**Slc25a29 – Mitochondrial basic amino acids transporter, Mus musculus [Q8BL03]**

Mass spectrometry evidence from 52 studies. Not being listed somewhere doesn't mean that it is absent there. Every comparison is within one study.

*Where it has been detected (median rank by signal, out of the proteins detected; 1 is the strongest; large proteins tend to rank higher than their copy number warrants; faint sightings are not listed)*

C2C12 myotubes [rank 2000 of 5300 (2 studies, 1300 to 2600)]
heart [rank 2300 of 4700 (6 studies, 1500 to 4100)]
sperm [rank 2400 of 4200 (1 study)]
cerebellum [rank 3000 of 6900 (3 studies, 2800 to 3100)]
cardiomyocytes [rank 3000 of 5800 (2 studies, 2300 to 3600)]
pancreatic islets [rank 3900 of 8400 (3 studies, 3800 to 4400)]
right ventricle [rank 3000 of 4800 (2 studies, 2900 to 3100)]
C2C12 cells [rank 3300 of 6100 (2 studies, 2900 to 3800)]
left ventricle [rank 3000 of 4800 (3 studies, 2800 to 3600)]
heart left ventricle [rank 3100 of 5000 (1 study)]
hippocampus [rank 3600 of 6600 (5 studies, 3300 to 4400)]
cortex [rank 3600 of 6700 (1 study)]
spinal cord stem cell cultures [rank 4000 of 7700 (1 study)]
dentate gyrus [rank 3200 of 4700 (1 study)]
primary neurons [rank 4600 of 9200 (1 study)]
retina [rank 4100 of 7500 (2 studies, 3000 to 5300)]
cortical neurons [rank 4200 of 6900 (3 studies, 4100 to 5800)]
cerebral cortex [rank 4600 of 7800 (2 studies, 4400 to 4800)]
hippocampal neurons [rank 4700 of 7300 (2 studies, 4500 to 4900)]
kidney tubules [rank 4500 of 6600 (1 study)]
brain [rank 5300 of 8500 (4 studies, 4400 to 6200)]
thalamus [rank 6000 of 8800 (1 study)]
kidney [rank 7200 of 11000 (1 study)]

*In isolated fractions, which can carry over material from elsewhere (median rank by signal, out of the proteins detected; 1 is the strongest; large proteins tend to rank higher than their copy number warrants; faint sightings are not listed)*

heart, mitochondria [rank 640 of 3000 (1 study)]

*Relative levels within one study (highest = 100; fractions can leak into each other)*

heart 100, brain 37, stomach 27, gonadal adipose tissue 21, down to large intestine 20
fractions of 4T1 cells: blebbisomes 100, motile vesicles 71, 2800 g pellet 13

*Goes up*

brain of C57BL/6J mice | 4 weeks vs 1 week of age | 1.8x (n=9)
hippocampus of adult mice | type 2 diabetes (DMSO vehicle) vs healthy control | quantified only in diabetic DMSO (n=4)

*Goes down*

CD8+ T cells from wild-type mice | CD3/CD28 stimulation for 48 h vs not stimulated, Foxk1 knockout | 1.9x (n=4)
EpCAM+ colonic epithelial cells sorted from distal colon of C57BL/6 mice | wild-type C. rodentium-attached cells (6 dpi) vs uninfected | 1.7x (n=3)
EpCAM+ colonic epithelial cells sorted from distal colon of C57BL/6 mice | CRM12 C. rodentium-attached cells (6 dpi) vs uninfected | 1.6x (n=3)
hearts of adult C57BL/6J mice | Alpk3 W1538X mutant (control AAV9) vs wild type | 1.8x (n=5)

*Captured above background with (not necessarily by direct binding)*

streptavidin pull-downs of APEX2-biotinylated proteins from the striatum of adult mice with Anxa1-Cre-targeted dopamine axons | Anxa1-Cre APEX2 pull-down vs Cre-negative control, Lrrk2 G2019S vehicle | 38x (n=3)